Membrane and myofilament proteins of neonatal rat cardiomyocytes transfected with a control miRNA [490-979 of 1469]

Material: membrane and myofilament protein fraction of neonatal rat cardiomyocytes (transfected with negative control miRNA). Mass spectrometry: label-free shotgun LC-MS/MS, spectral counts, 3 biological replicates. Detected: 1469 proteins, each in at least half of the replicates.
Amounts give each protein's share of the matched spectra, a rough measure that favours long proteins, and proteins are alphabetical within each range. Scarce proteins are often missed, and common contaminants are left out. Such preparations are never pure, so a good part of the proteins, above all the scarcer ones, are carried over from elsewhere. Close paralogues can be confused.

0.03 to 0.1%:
Symbol	Accession	Name
A0ABK0LNT8	A0ABK0LNT8	RNA-binding protein FXR1
Acad8	A0A8I5ZQL5	Isobutyryl-CoA dehydrogenase, mitochondrial
Acad9	B1WC61	Complex I assembly factor ACAD9, mitochondrial
Acadm	P08503	Medium-chain specific acyl-CoA dehydrogenase, mitochondrial
Acbd3	Q7TNY6	Golgi resident protein GCP60
Acsl1	P18163	Long-chain-fatty-acid--CoA ligase 1
Acta1	P68136	Actin, alpha skeletal muscle
Actr3	Q4V7C7	Actin-related protein 3
Adpgk	G3V784	ADP-dependent glucokinase
Aga	P30919	N(4)-(Beta-N-acetylglucosaminyl)-L-asparaginase
Ahcy	P10760	Adenosylhomocysteinase
Aldh5a1	P51650	Succinate-semialdehyde dehydrogenase, mitochondrial
Alyref	M0RBB1	Aly/REF export factor
Anxa7	F7F6D1	Annexin
Ap2a2	P18484	AP-2 complex subunit alpha-2
Aqp1	P29975	Aquaporin-1
Arcn1	Q66H80	Coatomer subunit delta
Arf1	P84079	ADP-ribosylation factor 1
Arfgap1	Q62848	ADP-ribosylation factor GTPase-activating protein 1
Arfip1	Q9JHU5	Arfaptin-1
Arhgap1	A0A0G2JYR5	Rho GTPase activating protein 1
Arl8b	Q66HA6	ADP-ribosylation factor-like protein 8B
Asah1	Q6P7S1	Acid ceramidase
Atic	O35567	Bifunctional purine biosynthesis protein ATIC
Atl3	Q0ZHH6	Atlastin-3
Atp5f1d	P35434	ATP synthase F(1) complex subunit delta, mitochondrial
Atp5me	P29419	ATP synthase F(0) complex subunit e, mitochondrial
Atp5mf	D3ZAF6	ATP synthase F(0) complex subunit f, mitochondrial
Atp5mg	Q6PDU7	ATP synthase F(0) complex subunit g, mitochondrial
Atp5pf	P21571	ATP synthase peripheral stalk subunit F6, mitochondrial
Atp6v0d1	F7FFW7	ATPase H+ transporting V0 subunit D1
Bcap31	A0A0G2JXK2	B-cell receptor-associated protein
Bckdhb	P35738	2-oxoisovalerate dehydrogenase subunit beta, mitochondrial
Bgn	P47853	Biglycan
Cacna2d2	Q8CFG6	Voltage-dependent calcium channel subunit alpha-2/delta-2
Calm1	P0DP29	Calmodulin-1
Cand1	P97536	Cullin-associated NEDD8-dissociated protein 1
Cap1	Q08163	Adenylyl cyclase-associated protein 1
Caprin1	Q5M9G3	Caprin-1
Capza1	B2GUZ5	F-actin-capping protein subunit alpha-1
Capza2	Q3T1K5	F-actin-capping protein subunit alpha-2
Cbx1	A0A8I5ZM96	Chromobox 1
Cbx3	Q5RJK5	Chromobox 3
Ccar2	F1LM55	Cell cycle and apoptosis regulator 2
Cct4	Q7TPB1	T-complex protein 1 subunit delta
Cd44	P26051	CD44 antigen
Cd81	Q62745	CD81 antigen
Cdc37	Q63692	Hsp90 co-chaperone Cdc37
Cdc42	Q8CFN2	Cell division control protein 42 homolog
Cdh11	F1MAH6	Cadherin 11
Cdh13	F1M7X3	Cadherin-13
Cgref1	P97586	Cell growth regulator with EF hand domain protein 1
Chtop	Q498T2	Chromatin target of PRMT1 protein
Cisd1	B0K020	CDGSH iron-sulfur domain-containing protein 1
Ckb	P07335	Creatine kinase B-type
Clpp	A6KQT9	ATP-dependent Clp protease proteolytic subunit
Cnn1	Q08290	Calponin-1
Cnp	P13233	2',3'-cyclic-nucleotide 3'-phosphodiesterase
Colgalt1	A6K9X0	procollagen galactosyltransferase
Copb2	O35142	Coatomer subunit beta'
Coq8a	Q5BJQ0	Atypical kinase COQ8A, mitochondrial
Coro1c	A6J220	Coronin
Cox6c2	P11951	Cytochrome c oxidase subunit 6C-2
Cpq	Q6IRK9	Carboxypeptidase Q
Cr1l	Q63135	Complement component receptor 1-like protein
Creld2	Q4G063	Protein disulfide isomerase Creld2
Crip2	P36201	Cysteine-rich protein 2
Csde1	P18395	Cold shock domain-containing protein E1
Csrp1	P47875	Cysteine and glycine-rich protein 1
Cxadr	Q9R066	Coxsackievirus and adenovirus receptor homolog
Cyb5a	P00173	Cytochrome b5
Cyb5b	P04166	Cytochrome b5 type B
Cyb5r3	P20070	NADH-cytochrome b5 reductase 3
Cyc1	D3ZFQ8	Cytochrome c-1
Cyp20a1	Q6P7D4	Cytochrome P450 20A1
D2hgdh	P84850	D-2-hydroxyglutarate dehydrogenase, mitochondrial
Dbnl	Q9JHL4	Drebrin-like protein
Ddx17	A6HSS3	RNA helicase
Ddx21	Q3B8Q1	Nucleolar RNA helicase 2
Ddx46	Q62780	Probable ATP-dependent RNA helicase DDX46
Dhrs4	Q8VID1	Dehydrogenase/reductase SDR family member 4
Dhx15	D3ZD97	RNA helicase
Dnajb11	Q6TUG0	DnaJ homolog subfamily B member 11
Dnajc10	Q498R3	DnaJ homolog subfamily C member 10
Dync1li2	Q62698	Cytoplasmic dynein 1 light intermediate chain 2
Dynll1	P63170	Dynein light chain 1, cytoplasmic
Eci1	P23965	Enoyl-CoA delta isomerase 1, mitochondrial
Eef1d	Q68FR9	Elongation factor 1-delta
Eftud2	F1LM66	116 kDa U5 small nuclear ribonucleoprotein component
Eif2s1	P68101	Eukaryotic translation initiation factor 2 subunit 1
Eif3a	Q1JU68	Eukaryotic translation initiation factor 3 subunit A
Eif3c	B5DFC8	Eukaryotic translation initiation factor 3 subunit C
Eif4g1	D3ZU13	Eukaryotic translation initiation factor 4 gamma 1
Eif5a	Q3T1J1	Eukaryotic translation initiation factor 5A-1
Elavl1	B5DF91	ELAV-like protein 1
Emd	Q63190	Emerin
Enpp3	P97675	Ectonucleotide pyrophosphatase/phosphodiesterase family member 3
ENSRNOG00000069815	A0A8I5Y7P1	RRM domain-containing protein
Erlin2	B5DEH2	Erlin-2
Ethe1	A6J903	Persulfide dioxygenase ETHE1, mitochondrial
Ewsr1	A0A140UHY3	EWS RNA-binding protein 1
Fam120a	D4AB03	Family with sequence similarity 120 member A
Fam136a	B0BN94	Protein FAM136A
Fam3c	Q810F4	Protein FAM3C
Fbn1	A6HPX0	Fibrillin-1
Fis1	P84817	Mitochondrial fission 1 protein
Fkbp1a	Q62658	Peptidyl-prolyl cis-trans isomerase FKBP1A
Fkbp2	D3ZZR9	peptidylprolyl isomerase
Flot1	Q9Z1E1	Flotillin-1
Fstl1	Q62632	Follistatin-related protein 1
Fubp3	G3V829	Far upstream element binding protein 3
Fus	F7FDP3	RNA-binding protein FUS
Gcdh	A6IY64	Glutaryl-CoA dehydrogenase, mitochondrial
Glb1	A6I3N5	Beta-galactosidase
Gna11	Q9JID2	Guanine nucleotide-binding protein subunit alpha-11
Gnaq	P82471	Guanine nucleotide-binding protein G(q) subunit alpha
Gnas	P63095	Guanine nucleotide-binding protein G(s) subunit alpha isoforms short
Gnb2	P54313	Guanine nucleotide-binding protein G(I)/G(S)/G(T) subunit beta-2
Golga2	Q62839	Golgin subfamily A member 2
Golga5	Q3ZU82	Golgin subfamily A member 5
Golim4	Q5BJK8	Golgi integral membrane protein 4
Gorasp2	Q9R064	Golgi reassembly-stacking protein 2
Gpd2	P35571	Glycerol-3-phosphate dehydrogenase, mitochondrial
Gpx7	A0A8I6ARN0	Glutathione peroxidase
Grsf1	A0A8I6G4I5	G-rich sequence factor 1
Gsn	Q68FP1	Gelsolin
Gstp1	P04906	Glutathione S-transferase P
Gusb	P06760	Beta-glucuronidase
H4c2	P62804	Histone H4
Hadh	Q9WVK7	Hydroxyacyl-coenzyme A dehydrogenase, mitochondrial
Hdgf	Q8VHK7	Hepatoma-derived growth factor
Hebp1	A0A9K3Y6Z3	Heme-binding protein 1
Hexb	Q6AXR4	Beta-hexosaminidase subunit beta
Hibch	Q5XIE6	3-hydroxyisobutyryl-CoA hydrolase, mitochondrial
Hint2	D4AB01	Histidine triad nucleotide binding protein 2
Hip1	A0ABK0LGQ7	Huntingtin interacting protein 1
Hmox1	P06762	Heme oxygenase 1
Hmox2	P23711	Heme oxygenase 2
Hnrnpa0	A0ABK0LU98	Heterogeneous nuclear ribonucleoprotein A0
Hnrnpc	G3V9R8	Heterogeneous nuclear ribonucleoprotein C
Hnrnph1	Q8VHV7	Heterogeneous nuclear ribonucleoprotein H
Hsdl2	Q4V8F9	Hydroxysteroid dehydrogenase-like protein 2
Hsph1	Q66HA8	Heat shock protein 105 kDa
Iars2	A0A0G2K261	Isoleucine--tRNA ligase, mitochondrial
Icam1	Q00238	Intercellular adhesion molecule 1
ifitm3	P26376	Interferon-induced transmembrane protein 3
Ilf3	Q9JIL3	Interleukin enhancer-binding factor 3
Iscu	F6T7V8	Iron-sulfur cluster assembly enzyme ISCU
Itga7	Q63258	Integrin alpha-7
Kctd12	A0A8I5Y7I2	Potassium channel tetramerization domain containing 12
Kif5b	Q2PQA9	Kinesin-1 heavy chain
Kirrel1	Q6X936	Kin of IRRE-like protein 1
Kpnb1	P52296	Importin subunit beta-1
Ktn1	A0A8I6A4W2	Kinectin 1
Lamp1	P14562	Lysosome-associated membrane glycoprotein 1
Ldhb	P42123	L-lactate dehydrogenase B chain
Lgals1	P11762	Galectin-1
Lgals3	P08699	Galectin-3
Lgmn	Q9R0J8	Legumain
Lmna	P48679	Prelamin-A/C
Lss	P48450	Lanosterol synthase
Luc7l2	B2RYP6	RNA-binding protein Luc7-like
M6pr	Q6AY20	Cation-dependent mannose-6-phosphate receptor
Man2a1	P28494	Alpha-mannosidase 2
Maoa	P21396	Amine oxidase [flavin-containing] A
Mapre1	Q66HR2	Microtubule-associated protein RP/EB family member 1
Mccc1	Q5I0C3	Methylcrotonoyl-CoA carboxylase subunit alpha, mitochondrial
Mdh1	O88989	Malate dehydrogenase, cytoplasmic
Mme	P07861	Neprilysin
Mpst	P97532	3-mercaptopyruvate sulfurtransferase
Mrps26	Q9EPJ3	Small ribosomal subunit protein mS26
Mrps34	D4ABM5	SplA/ryanodine receptor domain and SOCS box containing 3
Mta2	B2GV01	Metastasis-associated gene family, member 2
Mthfd1l	B2GUZ3	Monofunctional C1-tetrahydrofolate synthase, mitochondrial
Myadm	Q6VBQ5	Myeloid-associated differentiation marker
Mydgf	A0A8I5ZTQ0	Myeloid-derived growth factor
Myh6	P02563	Myosin-6
Myl3	P16409	Myosin light chain 3
Myl7	F1M7K3	Myosin light chain 7
Nasp	Q66HD3	Nuclear autoantigenic sperm protein
Nceh1	B2GV54	Neutral cholesterol ester hydrolase 1
Ncstn	Q8CGU6	Nicastrin
Ndufa4	A6IDY9	Cytochrome c oxidase subunit NDUFA4
Ndufa7	F7FE81	NADH dehydrogenase [ubiquinone] 1 alpha subcomplex subunit 7
Ndufb10	A6HCX0	NADH dehydrogenase [ubiquinone] 1 beta subcomplex subunit 10
Ndufs3	D3ZG43	NADH dehydrogenase [ubiquinone] iron-sulfur protein 3, mitochondrial
Ndufs4	Q5XIF3	NADH dehydrogenase [ubiquinone] iron-sulfur protein 4, mitochondrial
Nectin2	Q5FVC5	Nectin cell adhesion molecule 2
Nfs1	Q99P39	Cysteine desulfurase
Nfu1	D3ZA85	NFU1 iron-sulfur cluster scaffold homolog, mitochondrial
Nid1	P08460	Nidogen-1
Nid2	B5DFC9	Nidogen-2
Nit2	Q497B0	Omega-amidase NIT2
Nop56	F7FCF9	Nucleolar protein 56
Nras	Q04970	GTPase NRas
Nrp2	O35276	Neuropilin-2
Nsfl1c	O35987	NSFL1 cofactor p47
Nucks1	Q9EPJ0	Nuclear ubiquitous casein and cyclin-dependent kinase substrate 1
Nudt19	Q6AYD9	Acyl-coenzyme A diphosphatase NUDT19
Nup107	P52590	Nuclear pore complex protein Nup107
Nup35	Q68FY1	Nucleoporin NUP35
Nup54	P70582	Nuclear pore complex protein Nup54
Nup98	P49793	Nuclear pore complex protein Nup98-Nup96
Opa1	Q2TA68	Dynamin-like GTPase OPA1, mitochondrial
P02262	P02262	Histone H2A type 1
P16391	P16391	RT1 class I histocompatibility antigen, AA alpha chain
P3h3	A0AA76ENW5	procollagen-proline 3-dioxygenase
P3h4	Q64375	Endoplasmic reticulum protein SC65
Pa2g4	Q6AYD3	Proliferation-associated protein 2G4
Palld	P0C5E3	Palladin
Pam	P14925	Peptidylglycine alpha-amidating monooxygenase
Parva	Q9HB97	Alpha-parvin
Pbxip1	A2VD12	Pre-B-cell leukemia transcription factor-interacting protein 1
Pcbp2	A0A8I6AP00	Poly(rC) binding protein 2
Pcolce	O08628	Procollagen C-endopeptidase enhancer 1
Pdgfrb	Q05030	Platelet-derived growth factor receptor beta
Pdhx	Q7TQ85	Ac1164
Pdlim3	Q66HS7	PDZ and LIM domain protein 3
Pdlim7	Q9Z1Z9	PDZ and LIM domain protein 7
Pdp1	O88483	[Pyruvate dehydrogenase [acetyl-transferring]]-phosphatase 1, mitochondrial
Pfn1	P62963	Profilin-1
Pgrmc2	Q5XIU9	Membrane-associated progesterone receptor component 2
Pitrm1	A0A0G2K6D5	Presequence protease, mitochondrial
Plaur	P49616	Urokinase plasminogen activator surface receptor
Pmpca	P20069	Mitochondrial-processing peptidase subunit alpha
Pofut1	Q6EV70	GDP-fucose protein O-fucosyltransferase 1
Poldip2	A0A8I6A984	DNA polymerase delta interacting protein 2
Pon2	Q6AXM8	Serum paraoxonase/arylesterase 2
Popdc1	Q3BCU4	Popeye domain-containing protein 1
Ppp1cb	P62142	Serine/threonine-protein phosphatase PP1-beta catalytic subunit
Ppp2r1a	A0ABK0LN53	Protein phosphatase 2 scaffold subunit A alpha
Ppt1	P45479	Palmitoyl-protein thioesterase 1
Prdx6	O35244	Peroxiredoxin-6
Prkar1a	P09456	cAMP-dependent protein kinase type I-alpha regulatory subunit
Prkar2a	P12368	cAMP-dependent protein kinase type II-alpha regulatory subunit
Prmt1	Q63009	Protein arginine N-methyltransferase 1
Prpf4	D4A7J8	U4/U6 small nuclear ribonucleoprotein Prp4
Prpf6	A1A5S1	Pre-mRNA-processing factor 6
Prrc2a	Q6MG48	Protein PRRC2A
Psma1	P18420	Proteasome subunit alpha type-1
Psma3	P18422	Proteasome subunit alpha type-3
Psma6	P60901	Proteasome subunit alpha type-6
Psmb4	P34067	Proteasome subunit beta type-4
Psmc2	Q63347	26S proteasome regulatory subunit 7
Psmc4	Q63570	26S proteasome regulatory subunit 6B
Psmd1	O88761	26S proteasome non-ATPase regulatory subunit 1
Psmd11	F1LMZ8	26S proteasome non-ATPase regulatory subunit 11
Psmd7	D4AEH3	Proteasome 26S subunit, non-ATPase 7
Psme2	Q63798	Proteasome activator complex subunit 2
Ptma	P06302	Prothymosin alpha
Puf60	Q9WV25	Poly(U)-binding-splicing factor PUF60
Pycr1	A0ABK0LMJ1	Pyrroline-5-carboxylate reductase
Q00715	Q00715	Histone H2B type 1
Q7TQ88	Q7TQ88	small monomeric GTPase
Rab18	Q5EB77	Ras-related protein Rab-18
Rab21	Q6AXT5	Ras-related protein Rab-21
Rac1	Q6RUV5	Ras-related C3 botulinum toxin substrate 1
Raly	E9PTI6	RALY heterogeneous nuclear ribonucleoprotein
Rars1	P40329	Arginine--tRNA ligase, cytoplasmic
Rbbp7	Q71UF4	Histone-binding protein RBBP7
rCG_27764	A6KBM2	Cytoplasmic dynein 1 heavy chain 1
rCG_46767	A6IX68	RCG46767, isoform CRA_b
rCG_63207	A6IAZ5	Large ribosomal subunit protein eL22
Reep5	B2RZ37	Receptor expression-enhancing protein 5
Rlc-a	P13832	Myosin regulatory light chain RLC-A
Rnmt	Q5U2U7	mRNA cap guanine-N(7) methyltransferase
Rpl12	P23358	Large ribosomal subunit protein uL11
Rpl14	Q63507	Large ribosomal subunit protein eL14
Rpl15	P61314	Large ribosomal subunit protein eL15
Rpl17	P24049	Large ribosomal subunit protein uL22
Rpl18	P12001	Large ribosomal subunit protein eL18
Rpl18a	P62718	Large ribosomal subunit protein eL20
Rpl19	P84100	Large ribosomal subunit protein eL19
Rpl21	P20280	Large ribosomal subunit protein eL21
Rpl23	P62832	Large ribosomal subunit protein uL14
Rpl27	P61354	Large ribosomal subunit protein eL27
Rpl30	P62890	Large ribosomal subunit protein eL30
Rpl32	P62912	Large ribosomal subunit protein eL32
Rpl35	P17078	Large ribosomal subunit protein uL29
Rpl38	P63174	Large ribosomal subunit protein eL38
Rpl6	P21533	Large ribosomal subunit protein eL6
Rpl9	P17077	Large ribosomal subunit protein uL6
Rplp0	P19945	Large ribosomal subunit protein uL10
Rps10	P63326	Small ribosomal subunit protein eS10
Rps11	P62282	Small ribosomal subunit protein uS17
Rps17	P04644	Small ribosomal subunit protein eS17
Rps18	P62271	Small ribosomal subunit protein uS13
Rps2	P27952	Small ribosomal subunit protein uS5
Rps24	P62850	Small ribosomal subunit protein eS24
Rps28	P62859	Small ribosomal subunit protein eS28
Rps5	P24050	Small ribosomal subunit protein uS7
Rps6	P62755	Small ribosomal subunit protein eS6
Rps7	P62083	Small ribosomal subunit protein eS7
Rps9	P29314	Small ribosomal subunit protein uS4
Rras	D3Z8L7	Ras-related protein R-Ras
Sardh	Q64380	Sarcosine dehydrogenase, mitochondrial
Sars1	Q6P799	Serine--tRNA ligase, cytoplasmic
Sart1	Q5XIW8	U4/U6.U5 tri-snRNP-associated protein 1
Scamp3	E9PTW1	Secretory carrier-associated membrane protein
Sccpdh	Q6AY30	Saccharopine dehydrogenase-like oxidoreductase
Sdf2	D4A4H5	Stromal cell derived factor 2
Sdf4	Q91ZS3	45 kDa calcium-binding protein
Sel1l	Q80Z70	Protein sel-1 homolog 1
Selenof	Q923V8	Selenoprotein F
Sephs1	A6JLZ9	Selenide, water dikinase 1
Septin9	Q9QZR6	Septin-9
Sf3a3	Q4KLI7	Splicing factor 3a, subunit 3
Slc44a2	B4F795	Choline transporter-like protein 2
Slc8a1	Q01728	Sodium/calcium exchanger 1
Snrpb	P17136	Small nuclear ribonucleoprotein-associated protein B
Snx3	Q5U211	Sorting nexin-3
Snx6	F7FPM8	Sorting nexin
Sqor	A0A9K3Y7D1	Sulfide:quinone oxidoreductase, mitochondrial
Srl	F1LWG8	Sarcalumenin
Srrt	A0A8I6AM26	Arsenite-resistance protein 2
Srsf7	A6H9R6	Serine/arginine-rich splicing factor 7
Ssb	P38656	Lupus La protein homolog
Ssr4	Q07984	Translocon-associated protein subunit delta
Stoml2	Q4FZT0	Stomatin-like protein 2, mitochondrial
Stx12	G3V7P1	Syntaxin-12
Stx4	Q08850	Syntaxin-4
Suclg1	P13086	Succinate--CoA ligase [ADP/GDP-forming] subunit alpha, mitochondrial
Suclg2	A0A8I6AHY6	Succinate--CoA ligase
Syncrip	Q7TP47	Heterogeneous nuclear ribonucleoprotein Q
Synpo	Q9Z327	Synaptopodin
Tap1	P36370	Antigen peptide transporter 1
Tfrc	Q99376	Transferrin receptor protein 1
Timm13	P62076	Mitochondrial import inner membrane translocase subunit Tim13
Timm50	D3ZJX5	Mitochondrial import inner membrane translocase subunit TIM50
Timm8a	Q9WVA1	Mitochondrial import inner membrane translocase subunit Tim8 A
Tm9sf2	Q66HG5	Transmembrane 9 superfamily member 2
Tm9sf3	D3ZUD8	Transmembrane 9 superfamily member
Tmed2	Q63524	Transmembrane emp24 domain-containing protein 2
Tmed7	D3ZTX0	Transmembrane emp24 domain-containing protein 7
Tmem165	Q4V899	Putative divalent cation/proton antiporter TMEM165
Tmx3	M0R402	Protein disulfide-isomerase TMX3
Tnnc1	Q4PP99	Troponin C, slow skeletal and cardiac muscles
Tnni3	P23693	Troponin I, cardiac muscle
Tns1	A0A8I6A656	Tensin 1
Tomm22	Q75Q41	Mitochondrial import receptor subunit TOM22 homolog
Tpd52l2	Q6PCT3	Tumor protein D54
Tpi1	P48500	Triosephosphate isomerase
Tpm2	P58775	Tropomyosin beta chain
Tpp1	Q9EQV6	Tripeptidyl-peptidase 1
Tpt1	P63029	Translationally-controlled tumor protein
Tra2b	P62997	Transformer-2 protein homolog beta
Tsfm	Q9QYU2	Elongation factor Ts, mitochondrial
Tuba1a	P68370	Tubulin alpha-1A chain
Tubb2a	P85108	Tubulin beta-2A chain
Tubb4b	Q6P9T8	Tubulin beta-4B chain
Txnl1	Q920J4	Thioredoxin-like protein 1
U2af2	F2Z3T9	Splicing factor U2AF subunit
Ubap2l	A0A8I5ZUK2	Ubiquitin associated protein 2-like
Uqcrb	K3W4V0	Cytochrome b-c1 complex subunit 7
Utrn	G3V7L1	Utrophin
Vapa	Q9Z270	Vesicle-associated membrane protein-associated protein A
Vasp	F7EWC1	Vasodilator-stimulated phosphoprotein
Vcam1	P29534	Vascular cell adhesion protein 1
Vdac3	Q9R1Z0	Non-selective voltage-gated ion channel VDAC3
Vps35	A0A8I6AI89	Vacuolar protein sorting-associated protein 35
Vwa5a	Q75WE7	von Willebrand factor A domain-containing protein 5A
Xirp1	A0A8I5YBK9	Xin actin-binding repeat containing 1
Ywhab	P35213	14-3-3 protein beta/alpha
Ywhag	P61983	14-3-3 protein gamma
Ywhah	P68511	14-3-3 protein eta
Zfr	Q562A2	Zinc finger RNA-binding protein

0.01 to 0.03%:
Gene	Protein id	Description
Aak1	P0C1X8	AP2-associated protein kinase 1
Aars1	P50475	Alanine--tRNA ligase, cytoplasmic
AC132020.1	A0A8I6A554	28S ribosomal protein S36, mitochondrial
Acadsb	P70584	Short/branched chain specific acyl-CoA dehydrogenase, mitochondrial
Actr2	Q5M7U6	Actin-related protein 2
Agps	Q9EQR2	Alkyldihydroxyacetonephosphate synthase, peroxisomal
Akap12	Q5QD51	A-kinase anchor protein 12
Alg5	A6JVD5	Dolichyl-phosphate beta-glucosyltransferase
Anxa4	P55260	Annexin A4
Apmap	Q7TP48	Adipocyte plasma membrane-associated protein
Armcx3	Q5XID7	Armadillo repeat-containing X-linked protein 3
Atp1b3	Q63377	Sodium/potassium-transporting ATPase subunit beta-3
Atp6v1g1	B2GUV5	V-type proton ATPase subunit G
Aup1	A1L134	Lipid droplet-regulating VLDL assembly factor AUP1
Bpnt2	D4AD37	Golgi-resident adenosine 3',5'-bisphosphate 3'-phosphatase
Cdv3	Q5XIM5	Protein CDV3 homolog
Cltb	P08082	Clathrin light chain B
Comt	P22734	Catechol O-methyltransferase
Coq3	Q63159	Ubiquinone biosynthesis O-methyltransferase, mitochondrial
Cpsf6	A6IGS9	Cleavage and polyadenylation specificity factor subunit 6
Cpt1a	P32198	Carnitine O-palmitoyltransferase 1, liver isoform
Ctsc	P80067	Dipeptidyl peptidase 1
Ddx42	A0A8I5ZLP6	ATP-dependent RNA helicase DDX42
Dnpep	A6JW17	Aspartyl aminopeptidase
Ece1	P42893	Endothelin-converting enzyme 1
Eea1	A0A8I6AIN6	Early endosome antigen 1
Eif3d	Q6AYK8	Eukaryotic translation initiation factor 3 subunit D
Endod1	D3ZIP8	Endonuclease domain containing 1
ENSRNOG00000063412	A0A8I6AHB2	Small nuclear ribonucleoprotein E
Fabp5	P55053	Fatty acid-binding protein 5
Fip1l1	Q5U317	Pre-mRNA 3'-end-processing factor FIP1
Gadd45gip1	Q5XJW2	Large ribosomal subunit protein mL64
Gcsh	Q5I0P2	Glycine cleavage system H protein, mitochondrial
Glrx5	D4ADD7	Glutaredoxin-related protein 5, mitochondrial
Gyg1	O08730	Glycogenin-1
Hdgfl2	Q925G1	Hepatoma-derived growth factor-related protein 2
Hexa	Q641X3	Beta-hexosaminidase subunit alpha
Hnrnpdl	Q3SWU3	Heterogeneous nuclear ribonucleoprotein D-like
Hspa1b	P0DMW1	Heat shock 70 kDa protein 1B
Ilf2	Q7TP98	Interleukin enhancer-binding factor 2
Inf2	A0ABK0LVR6	Inverted formin 2
Isca2	A0A8I5ZSL2	Iron-sulfur cluster assembly 2 homolog, mitochondrial
Itga6	A0ABK0LL92	Integrin subunit alpha 6
Itgb3	Q8R2H2	Integrin beta-3
Lamtor3	Q5U204	Ragulator complex protein LAMTOR3
Ltbp2	O35806	Latent-transforming growth factor beta-binding protein 2
Macf1	D3ZHV2	Microtubule-actin cross-linking factor 1
Mad1l1	A0A8I6A596	Mitotic arrest deficient 1 like 1
Marcksl1	Q9EPH2	MARCKS-related protein
Mcl1	Q9Z1P3	Induced myeloid leukemia cell differentiation protein Mcl-1 homolog
Mix23	A0A8I5ZWL7	Protein MIX23
Mrpl12	D3ZXF9	Large ribosomal subunit protein bL12m
Mrpl37	Q6AXT0	Large ribosomal subunit protein mL37
Mtdh	Q9Z1W6	Protein LYRIC
Myef2	A0A0G2K402	Myelin expression factor 2
Nars1	F1LPV0	Asparagine--tRNA ligase, cytoplasmic
Ndrg1	Q6JE36	Protein NDRG1
Ndufb8	B2RYS8	NADH dehydrogenase [ubiquinone] 1 beta subcomplex subunit 8, mitochondrial
Nedd4	Q62940	E3 ubiquitin-protein ligase NEDD4
Nhlrc3	A6JV97	NHL repeat-containing protein 3
Niban2	B4F7E8	Protein Niban 2
Nipsnap2	Q5RK08	Glioblastoma amplified sequence
Nln	P42676	Neurolysin, mitochondrial
Nptn	P97546	Neuroplastin
Os9	Q5RKH6	Protein OS-9
Paics	P51583	Bifunctional phosphoribosylaminoimidazole carboxylase/phosphoribosylaminoimidazole succinocarboxamide synthetase
Pcyox1l	B5DEI0	Pcyox1l protein
Pdlim1	P52944	PDZ and LIM domain protein 1
Pfkp	P47860	ATP-dependent 6-phosphofructokinase, platelet type
Pip4p2	Q4V888	Type 2 phosphatidylinositol 4,5-bisphosphate 4-phosphatase
Pml	F1M589	PML nuclear body scaffold
Ppp2ca	P63331	Serine/threonine-protein phosphatase 2A catalytic subunit alpha isoform
Prdx2	P35704	Peroxiredoxin-2
Psma7	P48004	Proteasome subunit alpha type-7
Psmb10	Q4KM35	Proteasome subunit beta type-10
Psmd12	Q5XIC6	26S proteasome non-ATPase regulatory subunit 12
Psmd3	A6HIT6	26S proteasome non-ATPase regulatory subunit 3
Ptgs1	Q63921	Prostaglandin G/H synthase 1
Ptpn1	P20417	Tyrosine-protein phosphatase non-receptor type 1
Rab31	Q6GQP4	Ras-related protein Rab-31
Rab4b	P51146	Ras-related protein Rab-4B
Ralb	P36860	Ras-related protein Ral-B
Rbm3	Q925G0	RNA-binding protein 3
Rbm39	Q5BJP4	RNA-binding protein 39
rCG_24095	A6KAX8	FAS-associated factor 2
rCG_62739	A6J6M3	RCG62739, isoform CRA_b
Rpl11	P62914	Large ribosomal subunit protein uL5
Rpl24	P83732	Large ribosomal subunit protein eL24
Rpl26	P12749	Large ribosomal subunit protein uL24
Rpl28	P17702	Large ribosomal subunit protein eL28
Rpl31	P62902	Large ribosomal subunit protein eL31
Rps13	P62278	Small ribosomal subunit protein uS15
Rps21	P05765	Small ribosomal subunit protein eS21
Rps23	P62268	Small ribosomal subunit protein uS12
Rtcb	Q6AYT3	RNA-splicing ligase RtcB homolog
Rtn3	Q6RJR6	Reticulon-3
Ruvbl2	A0A8I6AAZ0	RuvB-like helicase
Sar1a	A0A8I5ZTV6	small monomeric GTPase
Scpep1	Q920A6	Retinoid-inducible serine carboxypeptidase
Sec24c	A0A0G2K626	SEC24 homolog C, COPII coat complex component
Sfxn1	Q63965	Sideroflexin-1
Skp1	Q6PEC4	S-phase kinase-associated protein 1
Snrpf	A6IFZ1	Small nuclear ribonucleoprotein F
Srprb	Q4FZX7	Signal recognition particle receptor subunit beta
Ssr1	Q7TPJ0	Translocon-associated protein subunit alpha
Stat1	A0A0G2JX93	Signal transducer and activator of transcription 1
Strap	Q5XIG8	Serine-threonine kinase receptor-associated protein
Strn	P70483	Striatin
Stt3a	A0A8I6AND0	Dolichyl-diphosphooligosaccharide--protein glycosyltransferase subunit STT3A
Stx6	Q63635	Syntaxin-6
Stx7	O70257	Syntaxin-7
Supt5h	A0A8I5ZR84	Transcription elongation factor SPT5
Tgm2	Q9WVJ6	Protein-glutamine gamma-glutamyltransferase 2
Timm9	Q9WV97	Mitochondrial import inner membrane translocase subunit Tim9
Tmed4	A6IKS4	Transmembrane emp24 protein transport domain containing 4 (Predicted), isoform CRA_b
Tmem65	A1L1L9	RGD1563224 protein
Tomm40	Q75Q40	Mitochondrial import receptor subunit TOM40 homolog
Tubb6	A6IXU7	Tubulin beta chain
Vamp2	P63045	Vesicle-associated membrane protein 2
Vnn1	F7FPD6	Pantetheinase
Vwa8	A0A0G2K3W1	von Willebrand factor A domain-containing protein 8
Wars1	Q6P7B0	Tryptophan--tRNA ligase, cytoplasmic
Yif1b	Q6PEC3	Protein YIF1B
Ywhaq	P68255	14-3-3 protein theta